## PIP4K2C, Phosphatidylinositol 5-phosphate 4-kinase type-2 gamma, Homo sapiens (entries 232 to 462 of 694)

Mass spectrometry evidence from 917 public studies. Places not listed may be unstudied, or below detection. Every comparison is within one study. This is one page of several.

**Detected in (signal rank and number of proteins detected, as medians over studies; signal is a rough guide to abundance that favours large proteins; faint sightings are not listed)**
  N/TERT-1 keratinocytes: no. 2500 of 6900 (1 study)
  substantia nigra: no. 2100 of 5000 (2 studies, 1800 to 2400)
  A375 cells: no. 2300 of 6000 (13 studies, middle half 2100 to 3000)
  metastatic pancreatic ductal adenocarcinoma tumor: no. 2500 of 7000 (1 study)
  SaOS-2 cells: no. 2200 of 5400 (2 studies, 2100 to 2300)
  UPMD2 cells: no. 1700 of 3200 (1 study)
  A549 cells (Homo sapiens with Severe acute respiratory syndrome coronavirus 2): no. 1900 of 4100 (4 studies, 1700 to 3000)
  prostate tumor orthograft (Homo sapiens with Mus musculus): no. 1600 of 3000 (1 study)
  K029A cells: no. 2400 of 6600 (1 study)
  DAOY cells: no. 2300 of 5900 (2 studies, 2200 to 2400)
  exocrine pancreas: no. 2300 of 5800 (2 studies, 2200 to 2300)
  mitral valve: no. 1600 of 3000 (1 study)
  monocyte-derived mature dendritic cells (Homo sapiens with Human alphaherpesvirus 1): no. 1900 of 3900 (1 study)
  PNT1A cells: no. 2200 of 5300 (1 study)
  mesenchymal stem cells: no. 2400 of 6300 (3 studies, 1500 to 3300)
  HCT116 cells: no. 2300 of 5700 (29 studies, middle half 1900 to 2500)
  SW1990 cells: no. 2500 of 7000 (1 study)
  U251 cells: no. 2000 of 4500 (2 studies, 2000 to 2100)
  HaCaT cells: no. 2600 of 7500 (4 studies, 2300 to 3000)
  OMM2.5 cells: no. 1800 of 3400 (1 study)
  T-REx-293 cells: no. 2600 of 7100 (2 studies, 2200 to 2900)
  QBI-293 cells: no. 2500 of 7000 (1 study)
  A549-ACE2 cells: no. 2300 of 5700 (3 studies, 1600 to 2500)
  HEK293T cells: no. 2400 of 6300 (30 studies, middle half 1700 to 2800)
  induced pluripotent stem cells: no. 2700 of 7700 (14 studies, middle half 2100 to 3000)
  NB1 cells: no. 2800 of 8300 (2 studies, 2200 to 3400)
  osteosarcoma cells: no. 2600 of 7100 (1 study)
  stratum corneum: no. 1800 of 3500 (1 study)
  WaGa cells (Homo sapiens with Merkel cell polyomavirus): no. 2000 of 4200 (1 study)
  OV231 cells: no. 2600 of 7200 (1 study)
  RD cells: no. 2700 of 7700 (2 studies, 2600 to 2900)
  kidney: no. 1900 of 3900 (5 studies, 1500 to 2000)
  T24 cells: no. 2700 of 7700 (2 studies, 1800 to 3700)
  olfactory bulb: no. 1600 of 2700 (1 study)
  head and neck squamous cell carcinoma tumor: no. 3000 of 9200 (1 study)
  lung endothelial cells: no. 2900 of 8500 (1 study)
  HFFF-TERT fibroblasts (Homo sapiens with Human betaherpesvirus 5): no. 2600 of 7000 (2 studies, 2500 to 2700)
  UPMM3 cells: no. 1800 of 3200 (1 study)
  C3A cells: no. 1800 of 3400 (1 study)
  HaCaT cells (Homo sapiens with Human alphaherpesvirus 1): no. 2600 of 6600 (1 study)
  skin fibroblasts: no. 2600 of 6800 (2 studies, 2500 to 2700)
  glioblastoma stem cells: no. 1800 of 3400 (1 study)
  dentate gyrus: no. 2200 of 4900 (1 study)
  meibomian gland carcinoma cells: no. 1900 of 3800 (1 study)
  double-positive cells: no. 2400 of 5800 (1 study)
  JSQ-3 cells: no. 1800 of 3300 (1 study)
  skin: no. 2200 of 4700 (5 studies, 1700 to 3200)
  KM12L4a cells: no. 2400 of 5600 (1 study)
  SK-MEL-239 cells: no. 2200 of 4700 (1 study)
  cancer cell lines: no. 2600 of 6900 (2 studies, 2500 to 2800)
  T cells: no. 2300 of 5100 (3 studies, 1600 to 3000)
  Caki-1 cells: no. 1900 of 3400 (1 study)
  jejunal enterocytes: no. 2500 of 6200 (1 study)
  intestinal organoid monolayers (Homo sapiens with microbial community): no. 2600 of 6300 (1 study)
  NCI-H23 cells: no. 2500 of 6100 (2 studies, 2300 to 2700)
  A549-hACE2 cells (Homo sapiens with Severe acute respiratory syndrome coronavirus 2): no. 2600 of 6700 (1 study)
  U-87 MG cells: no. 2900 of 7900 (2 studies, 2500 to 3200)
  HK-2 cells: no. 2200 of 4600 (2 studies, 1500 to 2900)
  microglia: no. 2700 of 7200 (1 study)
  stem cell-derived cerebral organoids: no. 2400 of 5600 (1 study)
  HBEC3-KT cells: no. 2200 of 4600 (1 study)
  U2OS cells: no. 2600 of 6600 (13 studies, middle half 2300 to 3200)
  choroid plexus organoids: no. 2600 of 6300 (1 study)
  A549-hACE2 cells: no. 2700 of 6700 (1 study)
  UM-UC-3 cells: no. 2300 of 5200 (1 study)
  HEK293 cells: no. 2700 of 6800 (37 studies, middle half 2100 to 3200)
  exocrine pancreas parenchyma: no. 2500 of 5900 (1 study)
  thyroid gland: no. 2100 of 4100 (2 studies, 1800 to 2400)
  A549 cells (Homo sapiens with Influenza A virus): no. 2800 of 7100 (4 studies, 1500 to 4400)
  trigeminal ganglion: no. 1600 of 2300 (1 study)
  KM12SM cells: no. 2700 of 6700 (1 study)
  cerebellum: no. 2000 of 3700 (3 studies, 1900 to 2200)
  colorectal adenoma: no. 2400 of 5200 (2 studies, 1700 to 3000)
  SKOV3-IP1 cells: no. 2600 of 6300 (1 study)
  oral squamous cell carcinoma: no. 2200 of 4600 (1 study)
  enteroids: no. 2600 of 6300 (1 study)
  epidermis of skin equivalent: no. 2000 of 3700 (1 study)
  dermal microvascular endothelial cells: no. 2700 of 6700 (2 studies, 2100 to 3300)
  RCC4 cells: no. 2600 of 6300 (1 study)
  AC16 cells: no. 2700 of 6500 (2 studies, 2400 to 3000)
  cardiac organoids: no. 2400 of 5200 (2 studies, 2300 to 2500)
  2102Ep cells: no. 1900 of 3200 (1 study)
  memory T cells: no. 2500 of 5500 (1 study)
  Ramos cells: no. 2500 of 5500 (4 studies, 1900 to 2800)
  cartilage chondrocytes: no. 1900 of 3100 (1 study)
  SCC13 cells: no. 2200 of 4400 (1 study)
  KGN cells: no. 2300 of 4600 (2 studies, 2100 to 2500)
  A549 cells (Homo sapiens with Human adenovirus C serotype 5): no. 2500 of 5600 (1 study)
  NBL-S cells: no. 2100 of 3900 (1 study)
  THP-1 macrophages: no. 2500 of 5500 (7 studies, 1800 to 4200)
  embryoid bodies: no. 2900 of 7200 (1 study)
  KMS-34 cells: no. 2300 of 4700 (1 study)
  UPMM2 cells: no. 1800 of 3000 (1 study)
  embryonic stem cells: no. 2900 of 7200 (5 studies, 2600 to 3600)
  H1792 cells: no. 1800 of 2900 (1 study)
  OECM-1 cells: no. 2800 of 6700 (1 study)
  HPNE cells: no. 2400 of 4900 (1 study)
  H9 embryonic stem cells: no. 2300 of 4600 (1 study)
  LS174T cells: no. 2300 of 4700 (2 studies, 1700 to 3000)
  1321N1 cells: no. 3500 of 11000 (1 study)
  1BR3-hTERT cells: no. 2900 of 7400 (1 study)
  rectal cancer: no. 2200 of 4000 (1 study)
  neurons: no. 2600 of 5800 (1 study)
  pancreatic stellate cells: no. 2200 of 4200 (1 study)
  jejunal mucosa: no. 2700 of 6400 (1 study)
  pluripotent stem cell-derived neurons: no. 2200 of 4100 (1 study)
  CD4+CCR6+ T cells: no. 2400 of 5000 (1 study)
  ovarian tumor: no. 2900 of 7300 (3 studies, 1900 to 3000)
  epithelial cells: no. 1800 of 2900 (1 study)
  SNU-423 cells: no. 2800 of 6600 (1 study)
  ECRF24 cells: no. 2000 of 3300 (1 study)
  OE19 cells: no. 2000 of 3200 (1 study)
  blood outgrowth endothelial cells: no. 3200 of 8300 (1 study)
  MEG-01 cells: no. 3000 of 7300 (2 studies, 2100 to 3800)
  HepG2 cells: no. 2700 of 6200 (19 studies, middle half 2200 to 3400)
  A1847 cells: no. 2300 of 4400 (1 study)
  RD cells (Homo sapiens with Enterovirus A71): no. 1800 of 2600 (1 study)
  CD8+ T cell clones: no. 1900 of 2800 (1 study)
  HT-1080 cells: no. 2900 of 6600 (4 studies, 2500 to 3900)
  ovarian clear cell carcinoma cells: no. 2800 of 6100 (1 study)
  naive T cells: no. 2600 of 5400 (1 study)
  retinal pigment epithelium: no. 3000 of 7100 (1 study)
  Huh-7 Lunet cells: no. 1800 of 2700 (1 study)
  cerebral organoids: no. 2900 of 6500 (6 studies, 2500 to 5200)
  A549 cells (Homo sapiens with Influenza B virus): no. 2600 of 5300 (1 study)
  prostate cancer organoids: no. 3000 of 7100 (1 study)
  coronary artery smooth muscle cells: no. 2200 of 3600 (2 studies, 1900 to 2400)
  fibroblasts: no. 3000 of 7200 (2 studies, 2700 to 3400)
  medulloblastoma: no. 3200 of 7700 (2 studies, 2200 to 4100)
  SK-HEP-1 cells: no. 2200 of 3600 (1 study)
  THP-1 cells: no. 2800 of 6100 (8 studies, middle half 2700 to 3500)
  patient-derived tumoroids: no. 2900 of 6600 (1 study)
  MelJuSo cells: no. 2600 of 5000 (2 studies, 2200 to 2900)
  carotid atherosclerotic plaque: no. 2400 of 4400 (1 study)
  SK-MEL-2 cells: no. 2900 of 6600 (1 study)
  glioma stem cells: no. 3300 of 8500 (2 studies, 3200 to 3500)
  SK-MEL-147 cells: no. 3200 of 8000 (1 study)
  hTERT RPE-1 cells: no. 3200 of 7800 (2 studies, 2300 to 4100)
  MO3.13 cells: no. 2000 of 3100 (1 study)
  pluripotent stem cells: no. 2700 of 5600 (1 study)
  BJ-5ta cells: no. 2900 of 6400 (1 study)
  HEL cells: no. 2700 of 5500 (1 study)
  umbilical vein endothelial cells: no. 2800 of 5900 (3 studies, 1900 to 4200)
  HMC3 cells: no. 3300 of 8100 (2 studies, 3200 to 3400)
  A431 cells: no. 3300 of 8000 (2 studies, 2500 to 4000)
  H4 neuroglioma cells: no. 2100 of 3500 (1 study)
  fibroblasts (Homo sapiens with human cytomegalovirus): no. 3000 of 6600 (1 study)
  pancreatic stroma: no. 2700 of 5300 (1 study)
  dermal fibroblasts: no. 2800 of 5900 (5 studies, 1800 to 4200)
  Hep3B2.1-7 cells: no. 3000 of 6600 (1 study)
  BLM cells: no. 3200 of 7700 (1 study)
  RERF-LC-KJ cells: no. 2100 of 3300 (1 study)
  bone marrow mesenchymal stem cells: no. 3100 of 7100 (1 study)
  CHME3 cells: no. 2300 of 3800 (1 study)
  A-498 cells: no. 2700 of 5300 (2 studies, 2200 to 3200)
  dental pulp stem cells: no. 2400 of 4400 (1 study)
  synovial membrane: no. 3100 of 7000 (1 study)
  HFF-1 cells: no. 3000 of 6500 (2 studies, 2600 to 3400)
  astrocytes: no. 2600 of 4800 (2 studies, 1900 to 3200)
  Caki-2 cells: no. 2100 of 3300 (1 study)
  SUM159PT cells: no. 2800 of 5600 (5 studies, 2500 to 3000)
  liver spheroids: no. 2900 of 5900 (1 study)
  liver metastasis: no. 3100 of 7000 (1 study)
  colon: no. 2500 of 4400 (4 studies, 2300 to 2900)
  HGEK-16 gingival keratinocytes (Homo sapiens with Aggregatibacter actinomycetemcomitans): no. 2200 of 3300 (1 study)
  iPSC-derived macrophages: no. 3200 of 7200 (2 studies, 2900 to 3400)
  transplanted colon organoids: no. 2600 of 4700 (1 study)
  143B cells: no. 2500 of 4500 (1 study)
  gingival fibroblasts (Homo sapiens with Human alphaherpesvirus 1): no. 2700 of 5200 (1 study)
  HAP1 cells: no. 3200 of 7100 (10 studies, middle half 2500 to 3800)
  OPM-2 cells: no. 3400 of 8100 (1 study)
  peripheral blood mononuclear cells: no. 2900 of 6100 (4 studies, 2300 to 3500)
  skull: no. 2400 of 4200 (2 studies, 1400 to 3500)
  liver: no. 2900 of 5800 (8 studies, middle half 2400 to 3200)
  LM3 cells: no. 2700 of 5300 (1 study)
  jejunal enteroids: no. 3100 of 6700 (1 study)
  iPSC-derived microglia: no. 3100 of 6700 (2 studies, 2600 to 3600)
  SK-N-SH cells (Homo sapiens with Severe acute respiratory syndrome coronavirus 2): no. 2600 of 4600 (1 study)
  Hs 578T cells: no. 2900 of 5800 (1 study)
  bile duct: no. 2600 of 4600 (1 study)
  iPSC-derived cardiac cells: no. 3200 of 6800 (1 study)
  mature monocyte-derived dendritic cells (Homo sapiens with human herpesvirus 1): no. 2300 of 3800 (1 study)
  diffuse intrinsic pontine glioma cells: no. 2400 of 4100 (1 study)
  KBM-7 cells: no. 3300 of 7500 (1 study)
  blood neutrophils: no. 2500 of 4400 (4 studies, 2200 to 2800)
  Ewing sarcoma xenograft tumors (Homo sapiens with Mus musculus): no. 2900 of 5600 (1 study)
  breast: no. 3100 of 6600 (2 studies, 2800 to 3400)
  blood platelets: no. 2300 of 3700 (2 studies, 2100 to 2600)
  MDA-MB-231 cells: no. 3000 of 6200 (15 studies, middle half 2700 to 3500)
  A549 cells (Homo sapiens with Simian adenovirus Y25 with Severe acute respiratory syndrome coronavirus 2): no. 3100 of 6400 (1 study)
  LP-1 cells: no. 3500 of 8100 (1 study)
  HL-60 cells: no. 2900 of 5600 (2 studies, 2700 to 3100)
  H226 cells: no. 2200 of 3100 (1 study)
  colorectal tumor: no. 3100 of 6100 (3 studies, 1900 to 3800)
  OCI-Ly1 cells: no. 3500 of 7900 (1 study)
  PSN1 cells: no. 3700 of 8900 (1 study)
  nasal epithelium ALI culture: no. 2600 of 4300 (1 study)
  fibroblasts (Homo sapiens with Human betaherpesvirus 5): no. 3300 of 6900 (1 study)
  NB4 cells: no. 2800 of 4900 (2 studies, 1800 to 3700)
  brainstem: no. 2500 of 4000 (1 study)
  hepatic stellate cells: no. 3200 of 6400 (1 study)
  LGG275 astrocytoma cells: no. 2900 of 5300 (1 study)
  ABC-1 cells: no. 2300 of 3300 (1 study)
  MDA-MB-231-LM2 cells: no. 3000 of 5600 (1 study)
  cultured breast cell line: no. 3300 of 6900 (1 study)
  interventricular septum: no. 2900 of 5400 (1 study)
  kidney organoids: no. 2600 of 4200 (1 study)
  HGEK-16 gingival keratinocytes (Homo sapiens with Aggregatibacter aphrophilus with Aggregatibacter actinomycetemcomitans): no. 2300 of 3300 (1 study)
  nasal epithelium ALI culture (Homo sapiens with Severe acute respiratory syndrome coronavirus 2): no. 2600 of 4300 (1 study)
  SK-BR-3 cells: no. 3000 of 5700 (2 studies, 2600 to 3400)
  tumor-associated macrophages: no. 2700 of 4700 (2 studies, 1500 to 4000)
  iPSC-derived neurons: no. 3500 of 7500 (4 studies, 3000 to 3600)
  HGEK-16 gingival keratinocytes (Homo sapiens with Aggregatibacter aphrophilus): no. 2300 of 3300 (1 study)
  iPSC-derived astrocytes: no. 3300 of 6800 (4 studies, 1500 to 3700)
  iPSC-derived cardioids: no. 2700 of 4600 (1 study)
  MM.1S cells: no. 3400 of 7000 (3 studies, 3000 to 3900)
  DLD-1 cells: no. 2500 of 3800 (9 studies, middle half 1900 to 2800)
  iPSC-derived midbrain progenitor cells: no. 3300 of 6700 (1 study)
  UT-7 cells: no. 3100 of 5900 (1 study)
  paraganglioma: no. 2400 of 3500 (1 study)
  colon mucosa: no. 2600 of 4100 (2 studies, 2000 to 3200)
  adrenal gland: no. 3400 of 6900 (2 studies, 2900 to 3900)
  myocardium: no. 3200 of 6000 (1 study)
  tonsil: no. 2900 of 5000 (1 study)
  iPSC-derived cardiomyocytes: no. 3300 of 6400 (4 studies, 2500 to 3700)
  iPSC-derived neural cells: no. 3700 of 8300 (1 study)
  neural stem cells: no. 3800 of 8400 (2 studies, 3200 to 4300)
  skin tumor: no. 3300 of 6500 (1 study)
  granulosa cells: no. 3000 of 5200 (2 studies, 2300 to 3600)
  U937 cells: no. 3300 of 6400 (3 studies, 3000 to 4000)
  HFFF2 cells (Homo sapiens with Human betaherpesvirus 5): no. 3400 of 6800 (1 study)